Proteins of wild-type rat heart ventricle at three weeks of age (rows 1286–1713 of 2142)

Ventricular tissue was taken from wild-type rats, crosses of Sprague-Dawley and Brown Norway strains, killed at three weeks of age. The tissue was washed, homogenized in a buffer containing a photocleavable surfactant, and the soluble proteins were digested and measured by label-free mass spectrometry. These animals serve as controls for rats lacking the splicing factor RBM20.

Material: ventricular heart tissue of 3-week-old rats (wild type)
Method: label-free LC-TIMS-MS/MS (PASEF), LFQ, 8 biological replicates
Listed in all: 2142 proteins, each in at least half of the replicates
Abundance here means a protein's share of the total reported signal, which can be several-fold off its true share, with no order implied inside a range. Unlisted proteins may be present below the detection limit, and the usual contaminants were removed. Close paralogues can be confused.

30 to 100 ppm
Aak1 AP2-associated protein kinase 1 [P0C1X8]
Abhd16a Phosphatidylserine lipase ABHD16A [Q6MG55]
Acot1 Acyl-coenzyme A thioesterase 1 [O88267]
Arpc5l Actin-related protein 2/3 complex subunit 5-like protein [A1L108]
Chchd6 MICOS complex subunit Mic25 [D4A7N1]
Clta Clathrin light chain A [P08081]
Coro7 Coronin-7 [O35828]
Cryl1 Lambda-crystallin homolog [Q811X6]
Dync1li2 Cytoplasmic dynein 1 light intermediate chain 2 [Q62698]
Enpep Glutamyl aminopeptidase [P50123]
Gripap1 GRIP1-associated protein 1 [Q9JHZ4]
Map1 T-kininogen 1 [P01048]
Mrpl10 Large ribosomal subunit protein uL10m [P0C2C4]
Nrp1 Neuropilin-1 [Q9QWJ9]
Ntmt1 N-terminal Xaa-Pro-Lys N-methyltransferase 1 [Q5BJX0]
Nup155 Nuclear pore complex protein Nup155 [P37199]
P20759 Ig gamma-1 chain C region
Palld Palladin [P0C5E3]
Plod1 Procollagen-lysine,2-oxoglutarate 5-dioxygenase 1 [Q63321]
Ppm1b Protein phosphatase 1B [P35815]
Prkab1 5'-AMP-activated protein kinase subunit beta-1 [P80386]
Prkar2b cAMP-dependent protein kinase type II-beta regulatory subunit [P12369]
Prrc1 Protein PRRC1 [Q3T1I4]
Psmd9 26S proteasome non-ATPase regulatory subunit 9 [Q9WTV5]
Rap1b Ras-related protein Rap-1b [Q62636]
Tomm34 Mitochondrial import receptor subunit TOM34 [Q3KRD5]
Tra2b Transformer-2 protein homolog beta [P62997]
Uxs1 UDP-glucuronic acid decarboxylase 1 [Q5PQX0]
Vamp2 Vesicle-associated membrane protein 2 [P63045]

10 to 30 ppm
Aars2 Alanine--tRNA ligase, mitochondrial [D3ZX08]
Abcc9 ATP-binding cassette sub-family C member 9 [Q63563]
Abcd3 ATP-binding cassette sub-family D member 3 [P16970]
Abcf3 ATP-binding cassette sub-family F member 3 [Q66H39]
Abhd14b Putative protein-lysine deacylase ABHD14B [Q6DGG1]
Abi1 Abl interactor 1 [Q9QZM5]
Abr Active breakpoint cluster region-related protein [A0A0G2JTR4]
Acadsb Short/branched chain specific acyl-CoA dehydrogenase, mitochondrial [P70584]
Acbd3 Golgi resident protein GCP60 [Q7TNY6]
Acsl6 Long-chain-fatty-acid--CoA ligase 6 [P33124]
Acss3 Acyl-CoA synthetase short-chain family member 3, mitochondrial [A0A0G2K047]
Adam10 Disintegrin and metalloproteinase domain-containing protein 10 [Q10743]
Afg1l AFG1-like ATPase [Q32PX9]
Agfg1 Arf-GAP domain and FG repeat-containing protein 1 [Q4KLH5]
Agps Alkyldihydroxyacetonephosphate synthase, peroxisomal [Q9EQR2]
Agrn Agrin [P25304]
Agt Angiotensinogen [P01015]
Ahcyl1 S-adenosylhomocysteine hydrolase-like protein 1 [B5DFN2]
Aip AH receptor-interacting protein [Q5FWY5]
Akap6 A-kinase anchor protein 6 [Q9WVC7]
Alas1 5-aminolevulinate synthase, non-specific, mitochondrial [P13195]
Aldh16a1 Aldehyde dehydrogenase family 16 member A1 [Q3T1L0]
Aldh1b1 Aldehyde dehydrogenase X, mitochondrial [Q66HF8]
Amacr Alpha-methylacyl-CoA racemase [P70473]
Ampd3 AMP deaminase 3 [O09178]
Anpep Aminopeptidase N [P15684]
Apmap Adipocyte plasma membrane-associated protein [Q7TP48]
Appl2 DCC-interacting protein 13-beta [B4F779]
Arf4 ADP-ribosylation factor 4 [P61751]
Arf5 ADP-ribosylation factor 5 [P84083]
Arf6 ADP-ribosylation factor 6 [P62332]
Arfgap1 ADP-ribosylation factor GTPase-activating protein 1 [Q62848]
Arfip1 Arfaptin-1 [Q9JHU5]
Arhgef2 Rho guanine nucleotide exchange factor 2 [Q5FVC2]
Arhgef7 Rho guanine nucleotide exchange factor 7 [O55043]
Arl3 ADP-ribosylation factor-like protein 3 [P37996]
Arpc5 Actin-related protein 2/3 complex subunit 5 [Q4KLF8]
Asrgl1 Isoaspartyl peptidase/L-asparaginase [Q8VI04]
Atox1 Copper transport protein ATOX1 [Q9WUC4]
B2m Beta-2-microglobulin [P07151]
Bag5 BAG family molecular chaperone regulator 5 [Q5QJC9]
Bdh1 D-beta-hydroxybutyrate dehydrogenase, mitochondrial [P29147]
Bdh2 Dehydrogenase/reductase SDR family member 6 [D4A1J4]
Blvra Biliverdin reductase A [P46844]
Brox BRO1 domain-containing protein BROX [Q4V8K5]
Bzw1 eIF5-mimic protein 2 [Q6P7P5]
C9 Complement component C9 [Q62930]
Cacna1c Voltage-dependent L-type calcium channel subunit alpha-1C [P22002]
Camk2g Calcium/calmodulin-dependent protein kinase type II subunit gamma [P11730]
Capn1 Calpain-1 catalytic subunit [P97571]
Carhsp1 Calcium-regulated heat stable protein 1 [Q9WU49]
Carm1 Histone-arginine methyltransferase CARM1 [Q4AE70]
Ccdc127 Coiled-coil domain-containing protein 127 [Q6PEB9]
Ccdc22 Coiled-coil domain-containing protein 22 [P86182]
Cd9 CD9 antigen [P40241]
Cdc42bpb Serine/threonine-protein kinase MRCK beta [Q7TT49]
Cdc42ep1 Cdc42 effector protein 1 [A1A5P0]
Cdipt CDP-diacylglycerol--inositol 3-phosphatidyltransferase [P70500]
Cdk5rap3 CDK5 regulatory subunit-associated protein 3 [Q9JLH7]
Ces1c Carboxylesterase 1C [P10959]
Chd5 Chromodomain-helicase-DNA-binding protein 5 [D3ZD32]
Chmp5 Charged multivesicular body protein 5 [Q4QQV8]
Chordc1 Cysteine and histidine-rich domain-containing protein 1 [D4A4T9]
Chp1 Calcineurin B homologous protein 1 [P61023]
Chtop Chromatin target of PRMT1 protein [Q498T2]
Ciao3 Cytosolic iron-sulfur assembly component 3 [Q5BK18]
Ciapin1 Anamorsin [Q5XID1]
Cirbp Cold-inducible RNA-binding protein [P60825]
Clip1 CAP-Gly domain-containing linker protein 1 [Q9JK25]
Clns1a Methylosome subunit pICln [Q04753]
Col1a1 Collagen alpha-1(I) chain [P02454]
Col1a2 Collagen alpha-2(I) chain [P02466]
Col3a1 Collagen alpha-1(III) chain [P13941]
Col5a1 Collagen alpha-1(V) chain [Q9JI03]
Commd3 COMM domain-containing protein 3 [Q6P9U3]
Coro1b Coronin-1B [O89046]
Cpne1 Copine-1 [D4A1R8]
Cpped1 Serine/threonine-protein phosphatase CPPED1 [Q66H71]
Cpsf7 Cleavage and polyadenylation specificity factor subunit 7 [Q5XI29]
Cr1l Complement component receptor 1-like protein [Q63135]
Csde1 Cold shock domain-containing protein E1 [P18395]
Csnk1a1 Casein kinase I isoform alpha [P97633]
Cst3 Cystatin-C [P14841]
Ctcf Transcriptional repressor CTCF [Q9R1D1]
Ctsc Dipeptidyl peptidase 1 [P80067]
Ctsh Pro-cathepsin H [P00786]
Ctsz Cathepsin Z [Q9R1T3]
Cul3 Cullin-3 [B5DF89]
Cygb Cytoglobin [Q921A4]
Cyp27a1 Sterol 26-hydroxylase, mitochondrial [P17178]
Czib CXXC motif containing zinc binding protein [Q498R7]
Dcaf8 DDB1- and CUL4-associated factor 8 [Q5U2M6]
Dcps m7GpppX diphosphatase [Q8K4F7]
Dcxr L-xylulose reductase [Q920P0]
Ddx21 Nucleolar RNA helicase 2 [Q3B8Q1]
Ddx39a ATP-dependent RNA helicase DDX39A [Q5U216]
Ddx4 Probable ATP-dependent RNA helicase DDX4 [Q64060]
Dhps Deoxyhypusine synthase [Q6AY53]
Dhrs7b Dehydrogenase/reductase SDR family member 7B [Q5RJY4]
Dhx30 ATP-dependent RNA helicase DHX30 [Q5BJS0]
Dkc1 H/ACA ribonucleoprotein complex subunit DKC1 [P40615]
Dnajb11 DnaJ homolog subfamily B member 11 [Q6TUG0]
Dnajc10 DnaJ homolog subfamily C member 10 [Q498R3]
Dnajc3 DnaJ homolog subfamily C member 3 [Q9R0T3]
Dnajc5 DnaJ homolog subfamily C member 5 [P60905]
Dpy30 Protein dpy-30 homolog [Q8K3E7]
Edf1 Endothelial differentiation-related factor 1 [P69736]
Eif2ak2 Interferon-induced, double-stranded RNA-activated protein kinase [Q63184]
Eif2b2 Translation initiation factor eIF2B subunit beta [Q62818]
Eif2b3 Translation initiation factor eIF2B subunit gamma [P70541]
Eif2b4 Translation initiation factor eIF2B subunit delta [Q63186]
Eif2b5 Translation initiation factor eIF2B subunit epsilon [Q64350]
Eif3h Eukaryotic translation initiation factor 3 subunit H [Q6P9U8]
Eif5b Eukaryotic translation initiation factor 5B [B2GUV7]
Emc3 ER membrane protein complex subunit 3 [Q5U2V8]
Emc8 ER membrane protein complex subunit 8 [Q5FVL2]
Eno2 Gamma-enolase [P07323]
Enpp3 Ectonucleotide pyrophosphatase/phosphodiesterase family member 3 [P97675]
Entpd1 Ectonucleoside triphosphate diphosphohydrolase 1 [P97687]
Entpd2 Ectonucleoside triphosphate diphosphohydrolase 2 [O35795]
Ephx1 Epoxide hydrolase 1 [P07687]
Erap1 Endoplasmic reticulum aminopeptidase 1 [Q9JJ22]
Exoc8 Exocyst complex component 8 [O54924]
F13a1 Coagulation factor XIII A chain [O08619]
Faf2 FAS-associated factor 2 [Q5BK32]
Fam234a Protein FAM234A [Q5M7W6]
Fam98a Protein FAM98A [Q5FWT1]
Farp1 FERM, ARHGEF and pleckstrin domain-containing protein 1 [F1LYQ8]
Fars2 Phenylalanine--tRNA ligase, mitochondrial [Q6AYQ3]
Fbxo6 F-box only protein 6 [Q923V4]
Filip1 Filamin-A-interacting protein 1 [Q8K4T4]
Fkbp1b Peptidyl-prolyl cis-trans isomerase FKBP1B [P97534]
Fmc1 Protein FMC1 homolog [Q4G012]
Fnta Protein farnesyltransferase/geranylgeranyltransferase type-1 subunit alpha [Q04631]
Gaa Lysosomal alpha-glucosidase [Q6P7A9]
Gadd45gip1 Large ribosomal subunit protein mL64 [Q5XJW2]
Galk2 N-acetylgalactosamine kinase [Q5XIG6]
Gamt Guanidinoacetate N-methyltransferase [P10868]
Gbp2 Guanylate-binding protein 2 [Q63663]
Gclm Glutamate--cysteine ligase regulatory subunit [P48508]
Gk Glycerol kinase [Q63060]
Gls Glutaminase kidney isoform, mitochondrial [P13264]
Glul Glutamine synthetase [P09606]
Glyr1 Cytokine-like nuclear factor N-PAC [Q5RKH0]
Gmfb Glia maturation factor beta [Q63228]
Gna13 Guanine nucleotide-binding protein subunit alpha-13 [Q6Q7Y5]
Gnai3 Guanine nucleotide-binding protein G(i) subunit alpha-3 [P08753]
Gng5 Guanine nucleotide-binding protein G(I)/G(S)/G(O) subunit gamma-5 [P63219]
Golga2 Golgin subfamily A member 2 [Q62839]
Gpcpd1 Glycerophosphocholine phosphodiesterase GPCPD1 [Q80VJ4]
Gphn Gephyrin [Q03555]
Gpt Alanine aminotransferase 1 [P25409]
Grb14 Growth factor receptor-bound protein 14 [O88900]
Gsr Glutathione reductase [P70619]
Gtpbp3 5-taurinomethyluridine-[tRNA] synthase subunit GTPB3, mitochondrial [Q5PQQ1]
Hbs1l HBS1-like protein [Q6AXM7]
Hcn4 Potassium/sodium hyperpolarization-activated cyclic nucleotide-gated channel 4 [Q9JKA7]
Hdhd2 Haloacid dehalogenase-like hydrolase domain-containing protein 2 [Q6AYR6]
Herc4 Probable E3 ubiquitin-protein ligase HERC4 [Q5PQN1]
Hexa Beta-hexosaminidase subunit alpha [Q641X3]
Hint3 Adenosine 5'-monophosphoramidase HINT3 [Q8K3P7]
Homer1 Homer protein homolog 1 [Q9Z214]
Homer3 Homer protein homolog 3 [Q9Z2X5]
Hras GTPase HRas [P20171]
Ier3ip1 Immediate early response 3-interacting protein 1 [P85007]
Impdh2 Inosine-5'-monophosphate dehydrogenase 2 [E9PU28]
Inpp5a Inositol polyphosphate-5-phosphatase A [D3ZZX1]
Inppl1 Phosphatidylinositol 3,4,5-trisphosphate 5-phosphatase 2 [Q9WVR3]
Irgm Immunity-related GTPase family M protein [Q6AYC2]
Isca1 Iron-sulfur cluster assembly 1 homolog, mitochondrial [Q80W96]
Ist1 IST1 homolog [Q568Z6]
Kalrn Kalirin [P97924]
Kif1b/Kif1a Kinesin-like protein KIF1B [O88658]
Kif1c Kinesin-like protein KIF1C [O35787]
Klc4 Kinesin light chain 4 [Q5PQM2]
Kng1 Kininogen-1 [P08934]
Kpna1 Importin subunit alpha-5 [P83953]
Lamp2 Lysosome-associated membrane glycoprotein 2 [P17046]
Lgals5 Galectin-5 [P47967]
Limd1 LIM domain-containing protein 1 [B5DEH0]
Lonp2 Lon protease homolog 2, peroxisomal [Q3MIB4]
Lrrfip2 Leucine-rich repeat flightless-interacting protein 2 [Q4V7E8]
Lyn Tyrosine-protein kinase Lyn [Q07014]
Lypla2 Acyl-protein thioesterase 2 [Q9QYL8]
Lyrm7 Complex III assembly factor LYRM7 [B4F7A1]
M6pr Cation-dependent mannose-6-phosphate receptor [Q6AY20]
Magi1 Membrane-associated guanylate kinase, WW and PDZ domain-containing protein 1 [Q4L1J4]
Magmas-ps1 Mitochondrial import inner membrane translocase subunit TIM16 [Q6EIX2]
Magoh Protein mago nashi homolog [Q27W02]
Maip1 m-AAA protease-interacting protein 1, mitochondrial [Q6AY04]
Manf Mesencephalic astrocyte-derived neurotrophic factor [P0C5H9]
Map1a Microtubule-associated protein 1A [P34926]
Map1s Microtubule-associated protein 1S [P0C5W1]
Map2k1 Dual specificity mitogen-activated protein kinase kinase 1 [Q01986]
Map2k2 Dual specificity mitogen-activated protein kinase kinase 2 [P36506]
Mapk1 Mitogen-activated protein kinase 1 [P63086]
Mark2/Mark1 Serine/threonine-protein kinase MARK2 [O08679]
Mat2b Methionine adenosyltransferase 2 subunit beta [Q5U2R0]
Mcts1 Malignant T-cell-amplified sequence 1 [Q4G009]
Me1 NADP-dependent malic enzyme [P13697]
Memo1 Protein MEMO1 [Q4QQR9]
Mfn2 Mitofusin-2 [Q8R500]
Mgll Monoglyceride lipase [Q8R431]
Micall1 MICAL-like protein 1 [D3ZQL6]
Mkln1 Muskelin [Q99PV3]
Mlec Malectin [Q5FVQ4]
Mprip Myosin phosphatase Rho-interacting protein [Q9ERE6]
Mrpl14 Large ribosomal subunit protein uL14m [Q7M0E7]
Mrpl17 Large ribosomal subunit protein bL17m [Q6PDW6]
Mrpl2 Large ribosomal subunit protein uL2m [Q498T4]
Mrpl22 Large ribosomal subunit protein uL22m [P0C2C0]
Mrpl23 Large ribosomal subunit protein uL23m [Q63750]
Mrpl24 Large ribosomal subunit protein uL24m [Q66H47]
Mrpl46 Large ribosomal subunit protein mL46 [Q5RK00]
Mrpl9 Large ribosomal subunit protein bL9m [Q641X9]
Mrps15 Small ribosomal subunit protein uS15m [Q5XI37]
Mrrf Ribosome-recycling factor, mitochondrial [Q5RKI9]
Msra Mitochondrial peptide methionine sulfoxide reductase [Q923M1]
Mtus1 Microtubule-associated tumor suppressor 1 homolog [Q6IMY1]
Myadm Myeloid-associated differentiation marker [Q6VBQ5]
Myg1 MYG1 exonuclease [Q641W2]
Myo1e Unconventional myosin-Ie [Q63356]
Nae1 NEDD8-activating enzyme E1 regulatory subunit [Q9Z1A5]
Naprt Nicotinate phosphoribosyltransferase [Q6XQN1]
Ncam1 Neural cell adhesion molecule 1 [P13596]
Ndrg4 Protein NDRG4 [Q9Z2L9]
Nedd8 Ubiquitin-like protein NEDD8 [Q71UE8]
Nek7 Serine/threonine-protein kinase Nek7 [D3ZBE5]
Niban1 Protein Niban 1 [Q9ESN0]
Niban2 Protein Niban 2 [B4F7E8]
Nln Neurolysin, mitochondrial [P42676]
Nolc1 Nucleolar and coiled-body phosphoprotein 1 [P41777]
Nppa Natriuretic peptides A [P01161]
Nubp2 Cytosolic Fe-S cluster assembly factor NUBP2 [Q68FS1]
Nucb2 Nucleobindin-2 [Q9JI85]
Nucks1 Nuclear ubiquitous casein and cyclin-dependent kinase substrate 1 [Q9EPJ0]
Nudt19 Acyl-coenzyme A diphosphatase NUDT19 [Q6AYD9]
Nudt2 Bis(5'-nucleosyl)-tetraphosphatase [asymmetrical] [Q6PEC0]
Nudt3 Diphosphoinositol polyphosphate phosphohydrolase 1 [Q566C7]
Nudt5 ADP-sugar pyrophosphatase [Q6AY63]
Nup58 Nucleoporin p58/p45 [P70581]
Nup93 Nuclear pore complex protein Nup93 [Q66HC5]
Oga Protein O-GlcNAcase [Q8VIJ5]
Osbpl1a Oxysterol-binding protein-related protein 1 [Q8K4M9]
Ostf1 Osteoclast-stimulating factor 1 [Q6P686]
Oxr1 Oxidation resistance protein 1 [Q4V8B0]
P20762 Ig gamma-2C chain C region
P20767 Ig lambda-2 chain C region
P4ha1 Prolyl 4-hydroxylase subunit alpha-1 [P54001]
Paf1 RNA polymerase II-associated factor 1 homolog [Q4V886]
Pam Peptidylglycine alpha-amidating monooxygenase [P14925]
Parl Presenilin-associated rhomboid-like protein, mitochondrial [Q3B8P0]
Pars2 Probable proline--tRNA ligase, mitochondrial [Q5M7W7]
Pcyt2 Ethanolamine-phosphate cytidylyltransferase [O88637]
Pdap1 28 kDa heat- and acid-stable phosphoprotein [Q62785]
Pdcd10 Programmed cell death protein 10 [Q6NX65]
Pde3a cGMP-inhibited 3',5'-cyclic phosphodiesterase 3A [Q62865]
Pdlim7 PDZ and LIM domain protein 7 [Q9Z1Z9]
Pds5b Sister chromatid cohesion protein PDS5 homolog B [Q6TRW4]
Pdxk Pyridoxal kinase [O35331]
Pea15 Astrocytic phosphoprotein PEA-15 [Q5U318]
Pelo Protein pelota homolog [Q5XIP1]
Pex19 Peroxisomal biogenesis factor 19 [Q9QYU1]
Pex3 Peroxisomal biogenesis factor 3 [Q9JJK4]
Pgam5 Serine/threonine-protein phosphatase PGAM5, mitochondrial [Q562B5]
Pgrmc1 Membrane-associated progesterone receptor component 1 [P70580]
Pik3c3 Phosphatidylinositol 3-kinase catalytic subunit type 3 [O88763]
Pip4k2b Phosphatidylinositol 5-phosphate 4-kinase type-2 beta [O88377]
Pkia cAMP-dependent protein kinase inhibitor alpha [P63249]
Pkn1 Serine/threonine-protein kinase N1 [Q63433]
Plekhf1 Pleckstrin homology domain-containing family F member 1 [Q68FU1]
Plgrkt Plasminogen receptor (KT) [D4ACN8]
Plod3 Multifunctional procollagen lysine hydroxylase and glycosyltransferase LH3 [Q5U367]
Pnpla8 Calcium-independent phospholipase A2-gamma [D3ZRC4]
Poglut3 Protein O-glucosyltransferase 3 [Q566E5]
Polb DNA polymerase beta [P06766]
Pon1 Serum paraoxonase/arylesterase 1 [P55159]
Pon2 Serum paraoxonase/arylesterase 2 [Q6AXM8]
Ppil3 Peptidyl-prolyl cis-trans isomerase-like 3 [Q812D3]
Ppp1cc Serine/threonine-protein phosphatase PP1-gamma catalytic subunit [P63088]
Ppp1r14c Protein phosphatase 1 regulatory subunit 14C [Q8R4R9]
Ppp3cb Serine/threonine-protein phosphatase 2B catalytic subunit beta isoform [P20651]
Prepl Prolyl endopeptidase-like [Q5HZA6]
Prkca Protein kinase C alpha type [P05696]
Prkcd Protein kinase C delta type [P09215]
Prp4k Serine/threonine-protein kinase PRP4 homolog [Q5RKH1]
Prph Peripherin [P21807]
Prpsap1 Phosphoribosyl pyrophosphate synthase-associated protein 1 [Q63468]
Prune1 Exopolyphosphatase PRUNE1 [Q6AYG3]
Psip1 PC4 and SFRS1-interacting protein [Q812D1]
Psmb7 Proteasome subunit beta type-7 [Q9JHW0]
Ptbp3 Polypyrimidine tract-binding protein 3 [Q9Z118]
Pter N-acetyltaurine hydrolase [Q63530]
Ptges3 Prostaglandin E synthase 3 [P83868]
Ptk2 Focal adhesion kinase 1 [O35346]
Pycr3 Pyrroline-5-carboxylate reductase 3 [Q5PQJ6]
Q6AY72 UPF0449 protein C19orf25 homolog
Rab35 Ras-related protein Rab-35 [Q5U316]
Rab3a Ras-related protein Rab-3A [P63012]
Rab3gap2 Rab3 GTPase-activating protein non-catalytic subunit [Q5U1Z0]
Rab4a Ras-related protein Rab-4A [P05714]
Rabep1 Rab GTPase-binding effector protein 1 [O35550]
Rad50 DNA repair protein RAD50 [Q9JIL8]
Rasa1 Ras GTPase-activating protein 1 [P50904]
Rbfox2 RNA binding protein fox-1 homolog 2 [A1A5R1]
Rbm3 RNA-binding protein 3 [Q925G0]
Rbm42 RNA-binding protein 42 [Q6AXT7]
Rbm5 RNA-binding protein 5 [B2GV05]
Rbm8a RNA-binding protein 8A [Q27W01]
Rbms1 RNA-binding motif, single-stranded-interacting protein 1 [Q5PQP1]
Rbmx RNA-binding motif protein, X chromosome [Q4V898]
Rcn3 Reticulocalbin-3 [I6L9G5]
Rmdn3 Regulator of microtubule dynamics protein 3 [Q66H15]
Rnf123 E3 ubiquitin-protein ligase RNF123 [D3ZXK7]
Rnmt mRNA cap guanine-N(7) methyltransferase [Q5U2U7]
Rnps1 RNA-binding protein with serine-rich domain 1 [Q6AYK1]
Rpl28 Large ribosomal subunit protein eL28 [P17702]
Rpl34 Large ribosomal subunit protein eL34 [P11250]
Rpl36 Large ribosomal subunit protein eL36 [P39032]
Rpl38 Large ribosomal subunit protein eL38 [P63174]
Rps23 Small ribosomal subunit protein uS12 [P62268]
Rtn3 Reticulon-3 [Q6RJR6]
S100a1 Protein S100-A1 [P35467]
S100a11 Protein S100-A11 [Q6B345]
S100a6 Protein S100-A6 [P05964]
Sardh Sarcosine dehydrogenase, mitochondrial [Q64380]
Scoc Short coiled-coil protein [Q5RJZ6]
Sdcbp Syntenin-1 [Q9JI92]
Sec11a Signal peptidase complex catalytic subunit SEC11A [P42667]
Sec61a1 Protein transport protein Sec61 subunit alpha isoform 1 [P61621]
Selenof Selenoprotein F [Q923V8]
Serpina6 Corticosteroid-binding globulin [P31211]
Serpind1 Heparin cofactor 2 [Q64268]
Setd3 Actin-histidine N-methyltransferase [G3V6U9]
Sf3a2 Splicing factor 3A subunit 2 [Q6AXT8]
Sh3gl1 Endophilin-A2 [O35964]
Sh3glb2 Endophilin-B2 [Q5PPJ9]
Shank3 SH3 and multiple ankyrin repeat domains protein 3 [Q9JLU4]
Sirt2 NAD-dependent protein deacetylase sirtuin-2 [Q5RJQ4]
Slc12a4 Solute carrier family 12 member 4 [Q63632]
Slc3a2 Amino acid transporter heavy chain SLC3A2 [Q794F9]
Slc9a1 Sodium/hydrogen exchanger 1 [P26431]
Smad4 Mothers against decapentaplegic homolog 4 [O70437]
Snf8 Vacuolar-sorting protein SNF8 [Q5RK19]
Snx1 Sorting nexin-1 [Q99N27]
Snx3 Sorting nexin-3 [Q5U211]
Sphkap A-kinase anchor protein SPHKAP [P0C6C0]
Srprb Signal recognition particle receptor subunit beta [Q4FZX7]
Steap4 Metalloreductase STEAP4 [Q4V8K1]
Stk24 Serine/threonine-protein kinase 24 [B0LT89]
Stk39 STE20/SPS1-related proline-alanine-rich protein kinase [O88506]
Stx4 Syntaxin-4 [Q08850]
Stx5 Syntaxin-5 [Q08851]
Stx7 Syntaxin-7 [O70257]
Stxbp1 Syntaxin-binding protein 1 [P61765]
Sub1 Activated RNA polymerase II transcriptional coactivator p15 [Q63396]
Supv3l1 ATP-dependent RNA helicase SUPV3L1, mitochondrial [Q5EBA1]
Tcea1 Transcription elongation factor A protein 1 [Q4KLL0]
Tefm Transcription elongation factor, mitochondrial [Q4KM51]
Them4 Acyl-coenzyme A thioesterase THEM4 [Q566R0]
Thnsl2 Threonine synthase-like 2 [Q5M7T9]
Thrap3 Thyroid hormone receptor-associated protein 3 [Q5M7V8]
Timm10b Mitochondrial import inner membrane translocase subunit Tim10 B [Q9R1B1]
Timm17a Mitochondrial import inner membrane translocase subunit Tim17-A [O35092]
Tiprl TIP41-like protein [A2VCX1]
Tm9sf2 Transmembrane 9 superfamily member 2 [Q66HG5]
Tm9sf4 Transmembrane 9 superfamily member 4 [Q4KLL4]
Tmed2 Transmembrane emp24 domain-containing protein 2 [Q63524]
Tmed7 Transmembrane emp24 domain-containing protein 7 [D3ZTX0]
Tmem43 Transmembrane protein 43 [Q5XIP9]
Tnni3k Serine/threonine-protein kinase TNNI3K [Q7TQP6]
Tollip Toll-interacting protein [A2RUW1]
Tor1aip1 Torsin-1A-interacting protein 1 [Q5PQX1]
Tpmt Thiopurine S-methyltransferase [Q9Z0T0]
Tpp1 Tripeptidyl-peptidase 1 [Q9EQV6]
Trappc13 Trafficking protein particle complex subunit 13 [Q5M887]
Trappc3 Trafficking protein particle complex subunit 3 [Q5U1Z2]
Tsnax Translin-associated protein X [Q9JHB5]
Twf1 Twinfilin-1 [Q5RJR2]
Txndc12 Thioredoxin domain-containing protein 12 [Q498E0]
U2af1l4 Splicing factor U2AF 26 kDa subunit [Q7TP17]
Uba5 Ubiquitin-like modifier-activating enzyme 5 [Q5M7A4]
Ube4a Ubiquitin conjugation factor E4 A [Q6P7A2]
Ubl4a Ubiquitin-like protein 4A [B2GV38]
Ubqln1 Ubiquilin-1 [Q9JJP9]
Ubtf Nucleolar transcription factor 1 [P25977]
Ubxn1 UBX domain-containing protein 1 [Q499N6]
Vcan Versican core protein [Q9ERB4]
Vldlr Very low-density lipoprotein receptor [P98166]
Vps25 Vacuolar protein-sorting-associated protein 25 [P0C0A1]
Vps28 Vacuolar protein sorting-associated protein 28 homolog [B5DEN9]
Vps45 Vacuolar protein sorting-associated protein 45 [O08700]
Vwa5a von Willebrand factor A domain-containing protein 5A [Q75WE7]
Wbp2 WW domain-binding protein 2 [Q8R478]
Wdr5 WD repeat-containing protein 5 [Q498M4]
Yap1 Transcriptional coactivator YAP1 [Q2EJA0]
Yars2 Tyrosine--tRNA ligase, mitochondrial [Q5I0L3]
Ybx3 Y-box-binding protein 3 [Q62764]
Zc3h15 Zinc finger CCCH domain-containing protein 15 [Q6U6G5]